# Acylcarnitines detected in mouse brain

Whole brains from wild-type mice and mice lacking tissue plasminogen activator (tPA) were profiled for acylcarnitines by reversed-phase liquid chromatography with mass spectrometry, and both genotypes are pooled here. Acylcarnitines are fatty acids or other acyl groups joined to carnitine, the form in which they are carried into mitochondria for beta-oxidation. tPA is a serine protease that turns plasminogen into plasmin and in the brain also takes part in synaptic plasticity.

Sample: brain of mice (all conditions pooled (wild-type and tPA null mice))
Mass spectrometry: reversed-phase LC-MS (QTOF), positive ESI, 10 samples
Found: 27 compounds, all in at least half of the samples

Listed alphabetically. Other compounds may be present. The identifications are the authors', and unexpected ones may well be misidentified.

CAR 10:0
CAR 10:1
CAR 12:0
CAR 12:0;OH
CAR 12:1
CAR 14:0
CAR 14:0;OH
CAR 14:1
CAR 14:2
CAR 16:0
CAR 16:0;OH
CAR 16:1
CAR 18:0
CAR 18:2
CAR 18:2;OH
CAR 20:0
CAR 20:2
CAR 20:3
CAR 2:0
CAR 3:0
CAR 4:0
CAR 6:0
CAR 8:0
CAR 8:1
Carnitine
Glutarylcarnitine
Isovalerylcarnitine

The panel covers free carnitine and acylcarnitines from acetyl (CAR 2:0) to C20 chains, including hydroxylated and unsaturated species. Glutarylcarnitine and isovalerylcarnitine come from lysine and leucine breakdown, so amino acid catabolism is represented as well as fatty acid oxidation. The list is unranked, so it says nothing about how abundant each species is.